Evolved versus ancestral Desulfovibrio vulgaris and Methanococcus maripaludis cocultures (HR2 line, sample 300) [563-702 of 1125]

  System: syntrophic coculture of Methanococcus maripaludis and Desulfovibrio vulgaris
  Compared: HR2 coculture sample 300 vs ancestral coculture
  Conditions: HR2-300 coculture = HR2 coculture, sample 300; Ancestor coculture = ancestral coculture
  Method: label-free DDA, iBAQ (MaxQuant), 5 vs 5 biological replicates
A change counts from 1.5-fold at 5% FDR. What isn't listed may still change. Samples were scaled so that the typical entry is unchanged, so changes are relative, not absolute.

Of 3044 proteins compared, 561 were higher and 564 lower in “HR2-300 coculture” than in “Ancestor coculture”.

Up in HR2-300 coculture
DVU_2114 (Sigma-54 dependent transcriptional regulator/response regulator) [Q72A83] from Nitratidesulfovibrio vulgaris: 2.5-fold, 5/5 agree; MMP1317 (Uncharacterized protein) [Q6LXN2] from Methanococcus maripaludis: 2.5-fold, 5/5 agree; MMP0373 (Uncharacterized protein) [Q6M098] from Methanococcus maripaludis: 2.5-fold, 5/5 agree; DVU_2206 (YheO domain protein) [Q729Z1] from Nitratidesulfovibrio vulgaris: 2.5-fold, 5/5 agree; leuS (Leucine--tRNA ligase) [Q6LZD2] from Methanococcus maripaludis: 2.5-fold, 5/5 agree; DVU_1990 (Lipoprotein) [Q72AK2] from Nitratidesulfovibrio vulgaris: 2.5-fold, 5/5 agree; coaE (Dephospho-CoA kinase) [Q72DA5] from Nitratidesulfovibrio vulgaris: 2.5-fold, 5/5 agree; rpmG (Large ribosomal subunit protein bL33) [Q727D4] from Nitratidesulfovibrio vulgaris: 2.5-fold, 5/5 agree; atpA (A-type ATP synthase subunit A) [Q6LYE7] from Methanococcus maripaludis: 2.5-fold, 5/5 agree; DVU_2437 (ABC transporter, permease protein) [Q729B4] from Nitratidesulfovibrio vulgaris: 2.4-fold, 5/5 agree; glnK2 (Nitrogen regulatory protein P-II) [Q6M150] from Methanococcus maripaludis: 2.4-fold, 5/5 agree.
MMP0248 (DNA-directed RNA polymerase related protein) [Q6M0M2] from Methanococcus maripaludis: 2.4-fold, 5/5 agree; MMP0453 (Zinc metalloprotease) [Q6M020] from Methanococcus maripaludis: 2.4-fold, 5/5 agree; DVU_1582 (Lipoprotein) [Q72BQ2] from Nitratidesulfovibrio vulgaris: 2.4-fold, 5/5 agree; DVU_0550 (High-affinity branched-chain amino acid ABC transporter, ATP binding protein) [Q72EM7] from Nitratidesulfovibrio vulgaris: 2.4-fold, 5/5 agree; DVU_0660 (Phosphoesterase) [Q72EB8] from Nitratidesulfovibrio vulgaris: 2.4-fold, 4/4 agree; argH (Argininosuccinate lyase) [O74026] from Methanococcus maripaludis: 2.4-fold, 5/5 agree; sodB (Superoxide dismutase) [Q729E1] from Nitratidesulfovibrio vulgaris: 2.4-fold, 5/5 agree; pyrB (Aspartate carbamoyltransferase catalytic subunit) [Q727F4] from Nitratidesulfovibrio vulgaris: 2.4-fold, 5/5 agree; DVU_2223 (Uncharacterized protein) [Q729X4] from Nitratidesulfovibrio vulgaris: 2.4-fold, 5/5 agree; MMP0991 (Uncharacterized protein) [Q6LYK0] from Methanococcus maripaludis: 2.4-fold, 5/5 agree; pfkC (ADP-specific phosphofructokinase) [Q6LXQ3] from Methanococcus maripaludis: 2.4-fold, 5/5 agree.
DVU_2674 (Fumarate reductase iron-sulfur subunit) [Q728C9] from Nitratidesulfovibrio vulgaris: 2.4-fold, 5/5 agree; DVU_0599 (Carbon starvation protein A, putative) [Q72EH9] from Nitratidesulfovibrio vulgaris: 2.4-fold, 4/5 agree; MMP1036 (Band 7 protein:Stomatin) [Q6LYF5] from Methanococcus maripaludis: 2.3-fold, 5/5 agree; DVU_1912 (t(6)A37 threonylcarbamoyladenosine biosynthesis protein TsaE) [Q72AS9] from Nitratidesulfovibrio vulgaris: 2.3-fold, 5/5 agree; DVU_1531 (Methyltransferase, putative) [Q72BV3] from Nitratidesulfovibrio vulgaris: 2.3-fold, 5/5 agree; MMP0487 (Methyl-accepting chemotaxis protein) [Q6LZY6] from Methanococcus maripaludis: 2.3-fold, 5/5 agree; DVU_1218 (Thiamine_BP domain-containing protein) [Q72CR5] from Nitratidesulfovibrio vulgaris: 2.3-fold, 2/2 agree; MMP0314 (Coenzyme F390 synthetase) [Q6M0F7] from Methanococcus maripaludis: 2.3-fold, 5/5 agree; DVU_0964 (Glutamate dehydrogenase) [Q72DG5] from Nitratidesulfovibrio vulgaris: 2.3-fold, 5/5 agree; cheB1 (Protein-glutamate methylesterase/protein-glutamine glutaminase 1) [P62636] from Nitratidesulfovibrio vulgaris: 2.3-fold, 5/5 agree; rlpA (Endolytic peptidoglycan transglycosylase RlpA) [Q72F18] from Nitratidesulfovibrio vulgaris: 2.3-fold, 5/5 agree.
DVU_2673 (Anaerobic glycerol-3-phosphate dehydrogenase, subunit A, truncation) [Q728D0] from Nitratidesulfovibrio vulgaris: 2.3-fold, 5/5 agree; hisI (Phosphoribosyl-AMP cyclohydrolase) [P62386] from Nitratidesulfovibrio vulgaris: 2.3-fold, 5/5 agree; MMP0716 (Acetohydroxyacid synthase small subunit Related) [Q6LZB3] from Methanococcus maripaludis: 2.3-fold, 5/5 agree; cbiT (Probable cobalt-precorrin-6B C(15)-methyltransferase (decarboxylating)) [P61820] from Methanococcus maripaludis: 2.3-fold, 5/5 agree; atpD (A-type ATP synthase subunit D) [Q6LYE5] from Methanococcus maripaludis: 2.3-fold, 5/5 agree; DVU_3265 (Tartrate dehydratase beta subunit, putative) [Q726A8] from Nitratidesulfovibrio vulgaris: 2.3-fold, 5/5 agree; DVU_1034 (Uncharacterized protein) [Q72D95] from Nitratidesulfovibrio vulgaris: 2.3-fold, 5/5 agree; DVU_1475 (Phosphate-specific transport system accessory protein PhoU) [Q72C09] from Nitratidesulfovibrio vulgaris: 2.3-fold, 5/5 agree; DVU_3162 (ABC transporter, periplasmic substrate-binding protein) [Q725I7] from Nitratidesulfovibrio vulgaris: 2.3-fold, 5/5 agree; porA (Pyruvate ferredoxin oxidoreductase, alpha subunit) [Q72BR5] from Nitratidesulfovibrio vulgaris: 2.3-fold, 5/5 agree; hemB (Delta-aminolevulinic acid dehydratase) [Q72DS3] from Nitratidesulfovibrio vulgaris: 2.2-fold, 5/5 agree.
DVU_2085 (Snf2 family protein) [Q72AB2] from Nitratidesulfovibrio vulgaris: 2.2-fold, 5/5 agree; DVU_2636 (HlyD_D23 domain-containing protein) [Q728G7] from Nitratidesulfovibrio vulgaris: 2.2-fold, 5/5 agree; DVU_2547 (Transcriptional regulator, putative) [Q728Q6] from Nitratidesulfovibrio vulgaris: 2.2-fold, 5/5 agree; glnH (Glutamine ABC transporter, periplasmic glutamine-binding protein) [Q72FV6] from Nitratidesulfovibrio vulgaris: 2.2-fold, 5/5 agree; DVU_1049 (ABC transporter, ATP-binding protein) [Q72D80] from Nitratidesulfovibrio vulgaris: 2.2-fold, 5/5 agree; MMP1605 (Pyruvate kinase) [Q6LWU9] from Methanococcus maripaludis: 2.2-fold, 5/5 agree; fliM (Flagellar motor switch protein FliM) [Q72DL9] from Nitratidesulfovibrio vulgaris: 2.2-fold, 5/5 agree; atpB (A-type ATP synthase subunit B) [Q6LYE6] from Methanococcus maripaludis: 2.2-fold, 5/5 agree; buk (Probable butyrate kinase) [Q72EF0] from Nitratidesulfovibrio vulgaris: 2.2-fold, 5/5 agree; typA (50S ribosomal subunit assembly factor BipA) [Q729W6] from Nitratidesulfovibrio vulgaris: 2.2-fold, 5/5 agree; MMP0306 (Oxidoreductase family member subunit alpha) [Q6M0G5] from Methanococcus maripaludis: 2.2-fold, 5/5 agree.
MMP0176 (CDC48 cell division cycle protein family member) [Q6M0U2] from Methanococcus maripaludis: 2.2-fold, 5/5 agree; rpl44e (50S ribosomal protein L44e) [Q6LWK0] from Methanococcus maripaludis: 2.2-fold, 4/5 agree; DVU_0968 (Amino acid ABC transporter, ATP-binding protein) [Q72DG1] from Nitratidesulfovibrio vulgaris: 2.2-fold, 5/5 agree; lys1 (Saccharopine dehydrogenase) [Q72F00] from Nitratidesulfovibrio vulgaris: 2.2-fold, 5/5 agree; eif2g (Translation initiation factor 2 subunit gamma) [Q6LXY6] from Methanococcus maripaludis: 2.1-fold, 5/5 agree; DVU_1052 (CBS domain protein) [Q72D77] from Nitratidesulfovibrio vulgaris: 2.1-fold, 3/3 agree; MMP0760 (Uncharacterized protein) [Q6LZ69] from Methanococcus maripaludis: 2.1-fold, 5/5 agree; MMP1239 (NAD_synthase domain-containing protein) [Q6LXV7] from Methanococcus maripaludis: 2.1-fold, 5/5 agree; proC (Pyrroline-5-carboxylate reductase) [Q729L8] from Nitratidesulfovibrio vulgaris: 2.1-fold, 5/5 agree; DVU_2995 (Glycosyl transferase, group 1 family protein) [Q726W1] from Nitratidesulfovibrio vulgaris: 2.1-fold, 5/5 agree; cynT (Carbonic anhydrase) [Q72B61] from Nitratidesulfovibrio vulgaris: 2.1-fold, 5/5 agree.
cheA (Chemotaxis protein CheA) [Q6LYR1] from Methanococcus maripaludis: 2.1-fold, 5/5 agree; atpH (A1A0 ATPase, subunit H) [Q6LYF3] from Methanococcus maripaludis: 2.1-fold, 5/5 agree; fabF (3-oxoacyl-[acyl-carrier-protein] synthase 2) [Q72CS9] from Nitratidesulfovibrio vulgaris: 2.1-fold, 5/5 agree; bamA (Outer membrane protein assembly factor BamA) [Q729H8] from Nitratidesulfovibrio vulgaris: 2.1-fold, 5/5 agree.

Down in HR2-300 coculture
DVU_0101 (Methlytransferase, UbiE/COQ5 family) [Q72FW2] from Nitratidesulfovibrio vulgaris: 2.5-fold, 5/5 agree; DVU_2970 (Acetyltransferase, GNAT family) [Q726Y6] from Nitratidesulfovibrio vulgaris: 2.5-fold, 5/5 agree; MMP1425 (tRNA (cytidine(56)-2'-O)-methyltransferase) [Q6LXC7] from Methanococcus maripaludis: 2.5-fold, 5/5 agree; DVUA0105 (Type III secretion chaperone SycN) [Q72WI4] from Nitratidesulfovibrio vulgaris: 2.5-fold, 5/5 agree; DVU_1958 (Histidine kinase) [Q72AN4] from Nitratidesulfovibrio vulgaris: 2.5-fold, 5/5 agree; trmY (tRNA (pseudouridine(54)-N(1))-methyltransferase) [Q6LYR4] from Methanococcus maripaludis: 2.5-fold, 5/5 agree; murC (UDP-N-acetylmuramate--L-alanine ligase) [P61678] from Nitratidesulfovibrio vulgaris: 2.4-fold, 5/5 agree; DVU_1082 (3-5 exonuclease domain protein) [Q72D48] from Nitratidesulfovibrio vulgaris: 2.4-fold, 5/5 agree.
mtaP (Probable S-methyl-5-thioinosine phosphorylase) [Q6M0T3] from Methanococcus maripaludis: 2.4-fold, 5/5 agree; DVU_2441 (Heat shock protein, Hsp20 family) [Q729B1] from Nitratidesulfovibrio vulgaris: 2.4-fold, 5/5 agree; vhuB (Polyferredoxin, associated with F420-non-reducing hydrogenase) [Q6LWL7] from Methanococcus maripaludis: 2.4-fold, 5/5 agree; DVU_0298 (PBS lyase HEAT domain protein repeat-containing protein) [Q72FB6] from Nitratidesulfovibrio vulgaris: 2.4-fold, 3/3 agree; DVU_1964 (Transcriptional regulator, rrf2 protein, putative) [Q72AM8] from Nitratidesulfovibrio vulgaris: 2.4-fold, 5/5 agree; MMP0402 (Conserved hypothetical Archael protein) [Q6M069] from Methanococcus maripaludis: 2.4-fold, 5/5 agree; glnD (Bifunctional uridylyltransferase/uridylyl-removing enzyme) [Q72CQ0] from Nitratidesulfovibrio vulgaris: 2.4-fold, 5/5 agree; DVU_2549 (Uncharacterized protein) [Q728Q4] from Nitratidesulfovibrio vulgaris: 2.4-fold, 5/5 agree.
DVU_1408 (Uncharacterized protein) [Q72C76] from Nitratidesulfovibrio vulgaris: 2.4-fold, 5/5 agree; MMP1600 (Ribosomal protein S6 modification enzyme (Glutaminyl transferase) related) [Q6LWV4] from Methanococcus maripaludis: 2.4-fold, 5/5 agree; DVU_2251 (DNA-binding protein) [Q729U7] from Nitratidesulfovibrio vulgaris: 2.4-fold, 5/5 agree; def (Peptide deformylase) [Q725Q8] from Nitratidesulfovibrio vulgaris: 2.4-fold, 5/5 agree; ehaR (4Fe-4S ferredoxin-type domain-containing protein) [Q6LX87] from Methanococcus maripaludis: 2.4-fold, 4/5 agree; korB (2-oxoglutarate oxidoreductase beta subunit) [Q6LXN3] from Methanococcus maripaludis: 2.3-fold, 5/5 agree; plsY (Glycerol-3-phosphate acyltransferase) [Q726E5] from Nitratidesulfovibrio vulgaris: 2.3-fold, 5/5 agree; lysA-1 (Diaminopimelate decarboxylase) [Q72BI9] from Nitratidesulfovibrio vulgaris: 2.3-fold, 5/5 agree.
DVU_0186 (DUF169 domain-containing protein) [Q72FM7] from Nitratidesulfovibrio vulgaris: 2.3-fold, 5/5 agree; DVU_3097 (Outer membrane efflux protein) [Q726L0] from Nitratidesulfovibrio vulgaris: 2.3-fold, 5/5 agree; DVU_1352 (6-carboxy-5,6,7,8-tetrahydropterin synthase) [Q72CD1] from Nitratidesulfovibrio vulgaris: 2.3-fold, 5/5 agree; MMP1486 (Putative mechanosensitive ion channel) [Q6LX66] from Methanococcus maripaludis: 2.3-fold, 5/5 agree; DVU_0791 (Methylated-DNA--protein-cysteine methyltransferase, DNA-binding domain protein) [Q72DY8] from Nitratidesulfovibrio vulgaris: 2.3-fold, 5/5 agree; MMP1292 (Glucan 1,4-alpha-glucosidase) [Q6LXQ7] from Methanococcus maripaludis: 2.3-fold, 4/4 agree; MMP0338 (UPF0284 protein MMP0338) [Q6M0D3] from Methanococcus maripaludis: 2.3-fold, 3/3 agree; MMP0129 (POLIIIAc domain-containing protein) [Q6M0Y9] from Methanococcus maripaludis: 2.3-fold, 5/5 agree.
flr (Flavoredoxin) [Q72F31] from Nitratidesulfovibrio vulgaris: 2.3-fold, 5/5 agree; fwdB (Tungsten-containing formylmethanofuran dehydrogenase 2 subunit B) [Q6LWL8] from Methanococcus maripaludis: 2.2-fold, 5/5 agree; rlmE (Ribosomal RNA large subunit methyltransferase E) [Q6LZL8] from Methanococcus maripaludis: 2.2-fold, 5/5 agree; ubiX (Flavin prenyltransferase UbiX) [Q725W8] from Nitratidesulfovibrio vulgaris: 2.2-fold, 4/4 agree; DVU_0245 (Protein phosphatase, putative) [Q72FG8] from Nitratidesulfovibrio vulgaris: 2.2-fold, 5/5 agree; DVU_0797 (Outer membrane porin) [Q72DY2] from Nitratidesulfovibrio vulgaris: 2.2-fold, 5/5 agree; MMP1489 (Bifunctional NADP phosphatase/NAD kinase) [Q6LX63] from Methanococcus maripaludis: 2.2-fold, 5/5 agree; MMP0241 (Conserved hypothetical archaeal protein) [Q6M0M9] from Methanococcus maripaludis: 2.2-fold, 5/5 agree.
DVU_2297 (Glycine/betaine/L-proline ABC transporter, periplasmic-binding protein) [Q729Q3] from Nitratidesulfovibrio vulgaris: 2.2-fold, 5/5 agree; MMP1359 (CBS domain-containing protein) [Q6LXJ1] from Methanococcus maripaludis: 2.2-fold, 5/5 agree; MMP0814 (S_layer_C domain-containing protein) [Q6LZ15] from Methanococcus maripaludis: 2.2-fold, 5/5 agree; DVU_0270 (Histidine kinase) [Q72FE4] from Nitratidesulfovibrio vulgaris: 2.2-fold, 5/5 agree; rpl5 (Large ribosomal subunit protein uL5) [Q6LXE0] from Methanococcus maripaludis: 2.2-fold, 5/5 agree; DVU_2495 (Thioesterase family protein) [Q728V7] from Nitratidesulfovibrio vulgaris: 2.2-fold, 5/5 agree; MMP0451 (Nitro_FeMo-Co domain-containing protein) [Q6M022] from Methanococcus maripaludis: 2.2-fold, 5/5 agree; DVU_2642 (Alanyl-tRNA synthetase family protein, putative) [Q728G1] from Nitratidesulfovibrio vulgaris: 2.2-fold, 2/2 agree.
rpmA (Large ribosomal subunit protein bL27) [Q72DK1] from Nitratidesulfovibrio vulgaris: 2.2-fold, 5/5 agree; MMP0808 (4Fe-4S ferredoxin-type domain-containing protein) [Q6LZ21] from Methanococcus maripaludis: 2.2-fold, 5/5 agree; DVU_1534 (Membrane protein, putative) [Q72BV0] from Nitratidesulfovibrio vulgaris: 2.2-fold, 5/5 agree; DVU_1491 (YcfA family protein) [Q72BZ3] from Nitratidesulfovibrio vulgaris: 2.2-fold, 5/5 agree; rpsP (Small ribosomal subunit protein bS16) [P62229] from Nitratidesulfovibrio vulgaris: 2.2-fold, 5/5 agree; murD (UDP-N-acetylmuramoylalanine--D-glutamate ligase) [Q728U6] from Nitratidesulfovibrio vulgaris: 2.2-fold, 5/5 agree; truD1 (Probable tRNA pseudouridine synthase D 1) [Q6M1A3] from Methanococcus maripaludis: 2.2-fold, 5/5 agree; DVUA0063 (Orn/DAP/Arg family decarboxylase) [Q72WM6] from Nitratidesulfovibrio vulgaris: 2.1-fold, 3/3 agree.
MMP1548 (Fe-S type hydro-lyases tartrate/fumarate beta region) [Q6LX06] from Methanococcus maripaludis: 2.1-fold, 5/5 agree; moaA (Probable GTP 3',8-cyclase) [Q6LZQ3] from Methanococcus maripaludis: 2.1-fold, 5/5 agree; ehbN (Energy conserving hydrogenase B large subunit) [Q6LY40] from Methanococcus maripaludis: 2.1-fold, 5/5 agree; DVU_2993 (Glycosyl transferase, group 1/2 family protein) [Q726W3] from Nitratidesulfovibrio vulgaris: 2.1-fold, 5/5 agree; MMP1259 (NAD(P)H: rubredoxin oxidoreductase (NPOR)) [Q6LXT8] from Methanococcus maripaludis: 2.1-fold, 5/5 agree; DVU_3084 (Transcriptional regulator, putative) [Q726M2] from Nitratidesulfovibrio vulgaris: 2.1-fold, 5/5 agree; DVU_0125 (HlyD_D23 domain-containing protein) [Q72FT8] from Nitratidesulfovibrio vulgaris: 2.1-fold, 5/5 agree; DVU_1803 (Glycosyl transferase, group 1 family protein) [Q72B35] from Nitratidesulfovibrio vulgaris: 2.1-fold, 5/5 agree.
sppA (Signal peptide peptidase SppA, 36K type) [Q726F9] from Nitratidesulfovibrio vulgaris: 2.1-fold, 4/5 agree; ngr (Nigerythrin) [P30820] from Nitratidesulfovibrio vulgaris: 2.1-fold, 5/5 agree; albA (DNA/RNA-binding protein Alba) [P60850] from Methanococcus maripaludis: 2.1-fold, 5/5 agree; mltG (Endolytic murein transglycosylase) [Q726N7] from Nitratidesulfovibrio vulgaris: 2.1-fold, 5/5 agree; MMP1091 (UTP--glucose-1-phosphate uridylyltransferase) [Q6LYA0] from Methanococcus maripaludis: 2.1-fold, 5/5 agree; DVU_1625 (3-deoxy-D-manno-octulosonate 8-phosphate phosphatase KdsC) [Q72BL0] from Nitratidesulfovibrio vulgaris: 2.1-fold, 4/4 agree.